# XP_020946118.1 elongation factor 1-delta isoform X2 in Sus scrofa

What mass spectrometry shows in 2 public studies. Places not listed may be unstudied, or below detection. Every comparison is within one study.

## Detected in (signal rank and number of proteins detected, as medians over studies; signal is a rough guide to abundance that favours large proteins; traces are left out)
- muscle satellite cells	rank 81 of 2700 (1 study)
- skeletal muscle (thigh)	rank 190 of 1700 (1 study)
- skeletal muscle (upper arm)	rank 200 of 1600 (1 study)